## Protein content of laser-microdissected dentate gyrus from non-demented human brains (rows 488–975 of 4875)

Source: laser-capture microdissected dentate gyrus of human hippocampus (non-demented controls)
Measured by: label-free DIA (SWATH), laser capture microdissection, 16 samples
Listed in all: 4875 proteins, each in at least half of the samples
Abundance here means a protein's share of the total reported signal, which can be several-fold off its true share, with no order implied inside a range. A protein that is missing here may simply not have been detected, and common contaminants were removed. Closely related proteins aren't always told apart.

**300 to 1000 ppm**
Gene name	Protein
ABHD10	Palmitoyl-protein thioesterase ABHD10, mitochondrial
ABI1	Abl interactor 1
ACTR3	Actin-related protein 3
ADD2	Beta-adducin
ADD3	Gamma-adducin
AIMP2	Aminoacyl tRNA synthase complex-interacting multifunctional protein 2
ALDH1A1	Aldehyde dehydrogenase 1A1
ALDH4A1	Delta-1-pyrroline-5-carboxylate dehydrogenase, mitochondrial
ANK3	Ankyrin-3
ANP32A	Acidic leucine-rich nuclear phosphoprotein 32 family member A
ANXA7	Annexin A7
AP2M1	AP-2 complex subunit mu
AQP4	Aquaporin-4
ARL3	ADP-ribosylation factor-like protein 3
ARL6IP5	PRA1 family protein 3
ARPC3	Actin-related protein 2/3 complex subunit 3
ASAH1	Acid ceramidase
ATL1	Atlastin-1
ATP2B4	Plasma membrane calcium-transporting ATPase 4
AUH	Methylglutaconyl-CoA hydratase, mitochondrial
BASP1	Brain acid soluble protein 1
CA1	Carbonic anhydrase 1
CACNA2D1	Voltage-dependent calcium channel subunit alpha-2/delta-1
CADM2	Cell adhesion molecule 2
CAMK1	Calcium/calmodulin-dependent protein kinase type 1
CAMK2G	Calcium/calmodulin-dependent protein kinase type II subunit gamma
CAPZB	F-actin-capping protein subunit beta
CCT7	T-complex protein 1 subunit eta
CDC42	Cell division control protein 42 homolog
CELF1	CUGBP Elav-like family member 1
CELF2	CUGBP Elav-like family member 2
CELF4	CUGBP Elav-like family member 4
CMPK1	UMP-CMP kinase
COPB1	Coatomer subunit beta
CORO1A	Coronin-1A
CPSF6	Cleavage and polyadenylation specificity factor subunit 6
CUTA	Protein CutA
CYRIB	CYFIP-related Rac1 interactor B
DCLK1	Serine/threonine-protein kinase DCLK1
DDX39B	Spliceosome RNA helicase DDX39B
DNAJC6	Auxilin
DNM3	Dynamin-3
DPP6	A-type potassium channel modulatory protein DPP6
DTD1	D-aminoacyl-tRNA deacylase 1
EEF1D	Elongation factor 1-delta
EIF4A3	Eukaryotic initiation factor 4A-III
ENO3	Beta-enolase
ENOPH1	Enolase-phosphatase E1
EPM2AIP1	EPM2A-interacting protein 1
EPRS1	Bifunctional glutamate/proline--tRNA ligase
ERP44	Endoplasmic reticulum resident protein 44
ESD	S-formylglutathione hydrolase
ETFB	Electron transfer flavoprotein subunit beta
EZR	Ezrin
FBXO2	F-box only protein 2
FKBP2	Peptidyl-prolyl cis-trans isomerase FKBP2
FUS	RNA-binding protein FUS
GDA	Guanine deaminase
GET3	ATPase GET3
GJA1	Gap junction alpha-1 protein
GLOD4	Glyoxalase domain-containing protein 4
GMFB	Glia maturation factor beta
GNAS	Guanine nucleotide-binding protein G(s) subunit alpha isoforms XLas
GPX4	Phospholipid hydroperoxide glutathione peroxidase GPX4
GRB2	Growth factor receptor-bound protein 2
GRIA2	Glutamate receptor 2
GSTM1/GSTM5	Glutathione S-transferase Mu 1
HADH	Hydroxyacyl-coenzyme A dehydrogenase, mitochondrial
HADHB	Trifunctional enzyme subunit beta, mitochondrial
HAGH	Hydroxyacylglutathione hydrolase, mitochondrial
HDHD2	Haloacid dehalogenase-like hydrolase domain-containing protein 2
HNRNPDL	Heterogeneous nuclear ribonucleoprotein D-like
HNRNPUL2	Heterogeneous nuclear ribonucleoprotein U-like protein 2
HPCA	Neuron-specific calcium-binding protein hippocalcin
HPCAL4	Hippocalcin-like protein 4
IDH3B	Isocitrate dehydrogenase [NAD] subunit beta, mitochondrial
IMMT	MICOS complex subunit MIC60
IMPA1	Inositol monophosphatase 1
KCNAB2	Voltage-gated potassium channel subunit beta-2
KCTD12	BTB/POZ domain-containing protein KCTD12
KPNB1	Importin subunit beta-1
LAP3	Cytosol aminopeptidase
LASP1	LIM and SH3 domain protein 1
LGALS1	Galectin-1
LMNA	Prelamin-A/C
LRPPRC	Leucine-rich PPR motif-containing protein, mitochondrial
MAOA	Amine oxidase [flavin-containing] A
MAP2K1	Dual specificity mitogen-activated protein kinase kinase 1
MAPK3	Mitogen-activated protein kinase 3
MAT2A	S-adenosylmethionine synthase isoform type-2
MAT2B	Methionine adenosyltransferase 2 subunit beta
MECP2	Methyl-CpG-binding protein 2
MTHFD1	C-1-tetrahydrofolate synthase, cytoplasmic
NACA	Nascent polypeptide-associated complex subunit alpha, muscle-specific form
NANS	N-acetylneuraminate-9-phosphate synthase
NDUFA10	NADH dehydrogenase [ubiquinone] 1 alpha subcomplex subunit 10, mitochondrial
NDUFA13	NADH dehydrogenase [ubiquinone] 1 alpha subcomplex subunit 13
NDUFA4	Cytochrome c oxidase subunit NDUFA4
NDUFA5	NADH dehydrogenase [ubiquinone] 1 alpha subcomplex subunit 5
NDUFA9	NADH dehydrogenase [ubiquinone] 1 alpha subcomplex subunit 9, mitochondrial
NDUFB10	NADH dehydrogenase [ubiquinone] 1 beta subcomplex subunit 10
NDUFS8	NADH dehydrogenase [ubiquinone] iron-sulfur protein 8, mitochondrial
NIPSNAP1	Protein NipSnap homolog 1
NIPSNAP2	Protein NipSnap homolog 2
NONO	Non-POU domain-containing octamer-binding protein
NOP58	Nucleolar protein 58
NPTX1	Neuronal pentraxin-1
NPTXR	Neuronal pentraxin receptor
NRCAM	Neuronal cell adhesion molecule
NTM	Neurotrimin
NUDT21	Cleavage and polyadenylation specificity factor subunit 5
NUDT3	Diphosphoinositol polyphosphate phosphohydrolase 1
OPCML	Opioid-binding protein/cell adhesion molecule
PABPN1	Polyadenylate-binding protein 2
PCMT1	Protein-L-isoaspartate(D-aspartate) O-methyltransferase
PDXK	Pyridoxal kinase
PGD	6-phosphogluconate dehydrogenase, decarboxylating
PGLS	6-phosphogluconolactonase
PGM2L1	Glucose 1,6-bisphosphate synthase
PITHD1	PITH domain-containing protein 1
PPME1	Protein phosphatase methylesterase 1
PPP1CC/PPP1CA/PPP1CB	Serine/threonine-protein phosphatase PP1-gamma catalytic subunit
PPP1R7	Protein phosphatase 1 regulatory subunit 7
PPP3CB	Serine/threonine-protein phosphatase 2B catalytic subunit beta isoform
PRAF2	PRA1 family protein 2
PRKCG	Protein kinase C gamma type
PRPF19	Pre-mRNA-processing factor 19
PRPS2/PRPS1	Ribose-phosphate pyrophosphokinase 2
PRXL2A	Peroxiredoxin-like 2A
PSD3	PH and SEC7 domain-containing protein 3
PSIP1	PC4 and SFRS1-interacting protein
PSMA4	Proteasome subunit alpha type-4
PSMA7	Proteasome subunit alpha type-7
PSMB2	Proteasome subunit beta type-2
PSMC2	26S proteasome regulatory subunit 7
PSMD2	26S proteasome non-ATPase regulatory subunit 2
PSMD8	26S proteasome non-ATPase regulatory subunit 8
PTBP2	Polypyrimidine tract-binding protein 2
PTGES3	Prostaglandin E synthase 3
PTGR1	Prostaglandin reductase 1
PTK2B	Protein-tyrosine kinase 2-beta
RAB11B	Ras-related protein Rab-11B
RAB14	Ras-related protein Rab-14
RAB18	Ras-related protein Rab-18
RAB1A/RAB1C/RAB1B	Ras-related protein Rab-1A
RAP1GDS1	Rap1 GTPase-GDP dissociation stimulator 1
RBBP4/RBBP7	Histone-binding protein RBBP4
RBM14	RNA-binding protein 14
RHOC/RHOA	Rho-related GTP-binding protein RhoC
RNH1	Ribonuclease inhibitor
RPL12	Large ribosomal subunit protein uL11
RPL23	Large ribosomal subunit protein uL14
RPL30	Large ribosomal subunit protein eL30
RPL7A	Large ribosomal subunit protein eL8
RPN1	Dolichyl-diphosphooligosaccharide--protein glycosyltransferase subunit 1
RPS12	Small ribosomal subunit protein eS12
RPS2	Small ribosomal subunit protein uS5
RPS3A	Small ribosomal subunit protein eS1
RTCB	RNA-splicing ligase RtcB homolog
SCCPDH	Saccharopine dehydrogenase-like oxidoreductase
SCRN1	Secernin-1
SDHA	Succinate dehydrogenase [ubiquinone] flavoprotein subunit, mitochondrial
SEC22B	Vesicle-trafficking protein SEC22b
SEPTIN4	Septin-4
SEPTIN8	Septin-8
SEPTIN9	Septin-9
SERPINA1	Alpha-1-antitrypsin
SF3B3	Splicing factor 3B subunit 3
SKP1	S-phase kinase-associated protein 1
SNCA	Alpha-synuclein
SND1	Staphylococcal nuclease domain-containing protein 1
SNRPD2	Small nuclear ribonucleoprotein Sm D2
SORT1	Sortilin
SRM	Spermidine synthase
SRSF2	Serine/arginine-rich splicing factor 2
SSB	Lupus La protein
STXBP6	Syntaxin-binding protein 6
SUGP2	SURP and G-patch domain-containing protein 2
TMED10	Transmembrane emp24 domain-containing protein 10
TMED9	Transmembrane emp24 domain-containing protein 9
TMEM35A	Novel acetylcholine receptor chaperone
TMPO	Lamina-associated polypeptide 2, isoform alpha
TOMM70	Mitochondrial import receptor subunit TOM70
TRIM2	Tripartite motif-containing protein 2
TXNL1	Thioredoxin-like protein 1
U2AF2	Splicing factor U2AF 65 kDa subunit
UBA2	SUMO-activating enzyme subunit 2
UBE2V1/UBE2V2	Ubiquitin-conjugating enzyme E2 variant 1
UQCRFS1	Cytochrome b-c1 complex subunit Rieske, mitochondrial
USO1	General vesicular transport factor p115
VSNL1	Visinin-like protein 1

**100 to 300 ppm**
Gene	Name
AARS1	Alanine--tRNA ligase, cytoplasmic
ABCA2	ATP-binding cassette sub-family A member 2
ABI2	Abl interactor 2
ABR	Active breakpoint cluster region-related protein
ACLY	ATP-citrate synthase
ACOT13	Acyl-coenzyme A thioesterase 13
ACP1	Low molecular weight phosphotyrosine protein phosphatase
ACTN1	Alpha-actinin-1
ACTR1B/ACTR1A	Beta-centractin
ACYP2	Acylphosphatase-2
ADAR	Double-stranded RNA-specific adenosine deaminase
AGK	Acylglycerol kinase, mitochondrial
AHCTF1	Protein ELYS
AHCY	Adenosylhomocysteinase
AHCYL1/AHCYL2	S-adenosylhomocysteine hydrolase-like protein 1
AHSA1	Activator of 90 kDa heat shock protein ATPase homolog 1
AKR1A1	Aldo-keto reductase family 1 member A1
AKR1B1	Aldo-keto reductase family 1 member B1
ALAD	Delta-aminolevulinic acid dehydratase
ALDH1L1	Cytosolic 10-formyltetrahydrofolate dehydrogenase
ALDH3A2	Aldehyde dehydrogenase family 3 member A2
ANP32E	Acidic leucine-rich nuclear phosphoprotein 32 family member E
AP1B1	AP-1 complex subunit beta-1
AP1G1	AP-1 complex subunit gamma-1
API5	Apoptosis inhibitor 5
APOO	MICOS complex subunit MIC26
ARCN1	Coatomer subunit delta
ARF3/ARF1	ADP-ribosylation factor 3
ARF4	ADP-ribosylation factor 4
ARL1	ADP-ribosylation factor-like protein 1
ARL8B	ADP-ribosylation factor-like protein 8B
ARRB1	Beta-arrestin-1
ATIC	Bifunctional purine biosynthesis protein ATIC
ATP1B2	Sodium/potassium-transporting ATPase subunit beta-2
ATP6V1C1	V-type proton ATPase subunit C 1
ATP6V1D	V-type proton ATPase subunit D
ATP6V1E1	V-type proton ATPase subunit E 1
ATP8A1	Phospholipid-transporting ATPase IA
ATXN10	Ataxin-10
BAG6	Large proline-rich protein BAG6
BAIAP2	BAR/IMD domain-containing adapter protein 2
BDH1	D-beta-hydroxybutyrate dehydrogenase, mitochondrial
BLVRB	Flavin reductase (NADPH)
BSCL2	Seipin
BSG	Basigin
CAB39	Calcium-binding protein 39
CADM3	Cell adhesion molecule 3
CADM4	Cell adhesion molecule 4
CADPS	Calcium-dependent secretion activator 1
CADPS2/CADPS	Calcium-dependent secretion activator 2
CALB1	Calbindin
CALB2	Calretinin
CAMK1D	Calcium/calmodulin-dependent protein kinase type 1D
CAPN1	Calpain-1 catalytic subunit
CAPRIN1	Caprin-1
CCAR2	Cell cycle and apoptosis regulator protein 2
CCDC6	Coiled-coil domain-containing protein 6
CD59	CD59 glycoprotein
CD81	CD81 antigen
CDC37	Hsp90 co-chaperone Cdc37
CDK5	Cyclin-dependent kinase 5
CDS2	Phosphatidate cytidylyltransferase 2
CKAP4	Cytoskeleton-associated protein 4
CLU	Clusterin
CNRIP1	CB1 cannabinoid receptor-interacting protein 1
CNTNAP1	Contactin-associated protein 1
COPB2	Coatomer subunit beta'
CORO1C	Coronin-1C
COX5B	Cytochrome c oxidase subunit 5B, mitochondrial
CPSF7	Cleavage and polyadenylation specificity factor subunit 7
CROCC	Rootletin
CRYAB	Alpha-crystallin B chain
CRYZ	Quinone oxidoreductase
CSE1L	Exportin-2
CSNK2A1	Casein kinase II subunit alpha
CTBP1	C-terminal-binding protein 1
CTNNA2	Catenin alpha-2
CTTN	Src substrate cortactin
CYB5B	Cytochrome b5 type B
DBN1	Drebrin
DCTN2	Dynactin subunit 2
DCXR	L-xylulose reductase
DDB1	DNA damage-binding protein 1
DDX3X/DDX3Y	ATP-dependent RNA helicase DDX3X
DENND4A	C-myc promoter-binding protein
DHX15	ATP-dependent RNA helicase DHX15
DLG2	Disks large homolog 2
DNAJA1	DnaJ homolog subfamily A member 1
DNM2	Dynamin-2
DPYSL4	Dihydropyrimidinase-related protein 4
DYNC1LI2	Cytoplasmic dynein 1 light intermediate chain 2
EFTUD2	116 kDa U5 small nuclear ribonucleoprotein component
EHD3	EH domain-containing protein 3
EIF3A	Eukaryotic translation initiation factor 3 subunit A
EIF3C	Eukaryotic translation initiation factor 3 subunit C
EIF3F	Eukaryotic translation initiation factor 3 subunit F
EIF4H	Eukaryotic translation initiation factor 4H
ELAVL3	ELAV-like protein 3
EPB41L2	Band 4.1-like protein 2
EPB41L3	Band 4.1-like protein 3
EPDR1	Mammalian ependymin-related protein 1
EPPK1/PLEC	Epiplakin
FAM120A	Constitutive coactivator of PPAR-gamma-like protein 1
FAM98B	Protein FAM98B
FASN	Fatty acid synthase
FKBP1A	Peptidyl-prolyl cis-trans isomerase FKBP1A
FKBP3	Peptidyl-prolyl cis-trans isomerase FKBP3
FLOT1	Flotillin-1
FUBP1	Far upstream element-binding protein 1
G3BP2	Ras GTPase-activating protein-binding protein 2
GATD3	Glutamine amidotransferase-like class 1 domain-containing protein 3, mitochondrial
GMPS	GMP synthase [glutamine-hydrolyzing]
GNAI2	Guanine nucleotide-binding protein G(i) subunit alpha-2
GNAQ	Guanine nucleotide-binding protein G(q) subunit alpha
GNPDA1	Glucosamine-6-phosphate deaminase 1
GPD1	Glycerol-3-phosphate dehydrogenase [NAD(+)], cytoplasmic
GPS1	COP9 signalosome complex subunit 1
GPX1	Glutathione peroxidase 1
GRHPR	Glyoxylate reductase/hydroxypyruvate reductase
GSS	Glutathione synthetase
GTF2I	General transcription factor II-I
GUK1	Guanylate kinase
H1-0	Histone H1.0
H1-10	Histone H1.10
H2AZ1/H2AZ2	Histone H2A.Z
HACD3	Very-long-chain (3R)-3-hydroxyacyl-CoA dehydratase 3
HAPLN1	Hyaluronan and proteoglycan link protein 1
HEPACAM	Hepatic and glial cell adhesion molecule
HEXB	Beta-hexosaminidase subunit beta
HMGB1	High mobility group protein B1
HP	Haptoglobin
HSDL1	Inactive hydroxysteroid dehydrogenase-like protein 1
HSPA4L	Heat shock 70 kDa protein 4L
IDH3G	Isocitrate dehydrogenase [NAD] subunit gamma, mitochondrial
IGSF8	Immunoglobulin superfamily member 8
IPO5	Importin-5
KARS1	Lysine--tRNA ligase
KHDRBS1	KH domain-containing, RNA-binding, signal transduction-associated protein 1
KPNA3	Importin subunit alpha-4
LAMP2	Lysosome-associated membrane glycoprotein 2
LANCL2	LanC-like protein 2
LARS1	Leucine--tRNA ligase, cytoplasmic
LETM1	Mitochondrial proton/calcium exchanger protein
LMAN1	Protein ERGIC-53
LMAN2	Vesicular integral-membrane protein VIP36
LRPAP1	Alpha-2-macroglobulin receptor-associated protein
LRRC47	Leucine-rich repeat-containing protein 47
LSAMP	Limbic system-associated membrane protein
LTA4H	Leukotriene A-4 hydrolase
M6PR	Cation-dependent mannose-6-phosphate receptor
MAP4	Microtubule-associated protein 4
MARS1	Methionine--tRNA ligase, cytoplasmic
ME3	NADP-dependent malic enzyme, mitochondrial
MLF2	Myeloid leukemia factor 2
MSN	Moesin
MT-ND1	NADH-ubiquinone oxidoreductase chain 1
MTCH1	Mitochondrial carrier homolog 1
MTDH	Protein LYRIC
MYDGF	Myeloid-derived growth factor
MYH9	Myosin-9
MYO5A	Unconventional myosin-Va
NAP1L1	Nucleosome assembly protein 1-like 1
NARS1	Asparagine--tRNA ligase, cytoplasmic
NAXD	ATP-dependent (S)-NAD(P)H-hydrate dehydratase
NAXE	NAD(P)H-hydrate epimerase
NBEA	Neurobeachin
NCAM2	Neural cell adhesion molecule 2
NCS1	Neuronal calcium sensor 1
NDRG4	Protein NDRG4
NDUFA8	NADH dehydrogenase [ubiquinone] 1 alpha subcomplex subunit 8
NDUFB3	NADH dehydrogenase [ubiquinone] 1 beta subcomplex subunit 3
NDUFB8	NADH dehydrogenase [ubiquinone] 1 beta subcomplex subunit 8, mitochondrial
NDUFS4	NADH dehydrogenase [ubiquinone] iron-sulfur protein 4, mitochondrial
NDUFS7	NADH dehydrogenase [ubiquinone] iron-sulfur protein 7, mitochondrial
NECAP1	Adaptin ear-binding coat-associated protein 1
NEGR1	Neuronal growth regulator 1
NHERF1	Na(+)/H(+) exchange regulatory cofactor NHE-RF1
NIPSNAP3A	Protein NipSnap homolog 3A
NOP56	Nucleolar protein 56
NOVA1	RNA-binding protein Nova-1
OCIAD1	OCIA domain-containing protein 1
OGDH	2-oxoglutarate dehydrogenase complex component E1
OGT	UDP-N-acetylglucosamine--peptide N-acetylglucosaminyltransferase 110 kDa subunit
OPA1	Dynamin-like GTPase OPA1, mitochondrial
PALM	Paralemmin-1
PARP1	Poly [ADP-ribose] polymerase 1
PCBP3	Poly(rC)-binding protein 3
PCYOX1	Prenylcysteine oxidase 1
PFKL	ATP-dependent 6-phosphofructokinase, liver type
PIN1	Peptidyl-prolyl cis-trans isomerase NIMA-interacting 1
PLCB1	1-phosphatidylinositol 4,5-bisphosphate phosphodiesterase beta-1
PNP	Purine nucleoside phosphorylase
PPA1	Inorganic pyrophosphatase
PPM1E	Protein phosphatase 1E
PREPL	Prolyl endopeptidase-like
PRKAR1B	cAMP-dependent protein kinase type I-beta regulatory subunit
PRKCSH	Glucosidase 2 subunit beta
PRKRA	Interferon-inducible double-stranded RNA-dependent protein kinase activator A
PRMT1	Protein arginine N-methyltransferase 1
PSMA1	Proteasome subunit alpha type-1
PSMA2	Proteasome subunit alpha type-2
PSMA3	Proteasome subunit alpha type-3
PSMA5	Proteasome subunit alpha type-5
PSMA6	Proteasome subunit alpha type-6
PSMB1	Proteasome subunit beta type-1
PSMB6	Proteasome subunit beta type-6
PSMC1	26S proteasome regulatory subunit 4
PSMC5	26S proteasome regulatory subunit 8
PSMC6	26S proteasome regulatory subunit 10B
PSMD1	26S proteasome non-ATPase regulatory subunit 1
PSMD11	26S proteasome non-ATPase regulatory subunit 11
PSMD12	26S proteasome non-ATPase regulatory subunit 12
PSMD13	26S proteasome non-ATPase regulatory subunit 13
PSMD14	26S proteasome non-ATPase regulatory subunit 14
PSMD3	26S proteasome non-ATPase regulatory subunit 3
PSMD6	26S proteasome non-ATPase regulatory subunit 6
RAB33B	Ras-related protein Rab-33B
RAB35	Ras-related protein Rab-35
RAB3C	Ras-related protein Rab-3C
RAB3D/RAB3A	Ras-related protein Rab-3D
RAB5A	Ras-related protein Rab-5A
RAB5C	Ras-related protein Rab-5C
RALA	Ras-related protein Ral-A
RAP1B	Ras-related protein Rap-1b
RAP2A/RAP2B/RAP2C	Ras-related protein Rap-2a
RAP2B	Ras-related protein Rap-2b
RARS1	Arginine--tRNA ligase, cytoplasmic
RBM25	RNA-binding protein 25
RBP1	Retinol-binding protein 1
RDH11	Retinol dehydrogenase 11
RHOB	Rho-related GTP-binding protein RhoB
RPA1	Replication protein A 70 kDa DNA-binding subunit
RPL15	Large ribosomal subunit protein eL15
RPL18A	Large ribosomal subunit protein eL20
RPL21	Large ribosomal subunit protein eL21
RPL32	Large ribosomal subunit protein eL32
RPL36	Large ribosomal subunit protein eL36
RPL8	Large ribosomal subunit protein uL2
RPN2	Dolichyl-diphosphooligosaccharide--protein glycosyltransferase subunit 2
RPS11	Small ribosomal subunit protein uS17
RPS15A	Small ribosomal subunit protein uS8
RPS19	Small ribosomal subunit protein eS19
RPS5	Small ribosomal subunit protein uS7
RTN3	Reticulon-3
RUVBL1	RuvB-like 1
S100B	Protein S100-B
SAMM50	Sorting and assembly machinery component 50 homolog
SARS1	Serine--tRNA ligase, cytoplasmic
SART3	Spliceosome associated factor 3, U4/U6 recycling protein
SBDS	Ribosome maturation protein SBDS
SDCBP	Syntenin-1
SEC23A	Protein transport protein Sec23A
SEPTIN11	Septin-11
SEZ6L2	Seizure 6-like protein 2
SF3B1	Splicing factor 3B subunit 1
SH3BGRL2	SH3 domain-binding glutamic acid-rich-like protein 2
SH3GLB2	Endophilin-B2
SIRPA	Tyrosine-protein phosphatase non-receptor type substrate 1
SLC17A7	Vesicular glutamate transporter 1
SLC25A22	Mitochondrial glutamate carrier 1
SLC8A2	Sodium/calcium exchanger 2
SMARCB1	SWI/SNF-related matrix-associated actin-dependent regulator of chromatin subfamily B member 1
SNCG	Gamma-synuclein
SNRNP70	U1 small nuclear ribonucleoprotein 70 kDa
SNRPA1	U2 small nuclear ribonucleoprotein A'
SRSF9	Serine/arginine-rich splicing factor 9
SSR1	Translocon-associated protein subunit alpha
SSR4	Translocon-associated protein subunit delta
ST13	Hsc70-interacting protein
STRAP	Serine-threonine kinase receptor-associated protein
SYNJ1	Synaptojanin-1
SYPL1	Synaptophysin-like protein 1
TARDBP	TAR DNA-binding protein 43
TECR	Very-long-chain enoyl-CoA reductase
TF	Serotransferrin
TFG	Protein TFG
TIA1/TIAL1	Cytotoxic granule associated RNA binding protein TIA1
TM9SF2	Transmembrane 9 superfamily member 2
TMED2	Transmembrane emp24 domain-containing protein 2
TMEM205	Transmembrane protein 205
TNC	Tenascin
TPD52	Tumor protein D52
TPM1	Tropomyosin alpha-1 chain
TPM3	Tropomyosin alpha-3 chain
TPPP3	Tubulin polymerization-promoting protein family member 3
TRA2B	Transformer-2 protein homolog beta
TTYH1	Protein tweety homolog 1
TWF2	Twinfilin-2
UGP2	UTP--glucose-1-phosphate uridylyltransferase
UPF1	Regulator of nonsense transcripts 1
USP7	Ubiquitin carboxyl-terminal hydrolase 7
VAMP2/VAMP3	Vesicle-associated membrane protein 2
VAPB	Vesicle-associated membrane protein-associated protein B/C
VARS1	Valine--tRNA ligase
VAT1	Synaptic vesicle membrane protein VAT-1 homolog
WASF1	Actin-binding protein WASF1
XPO1	Exportin-1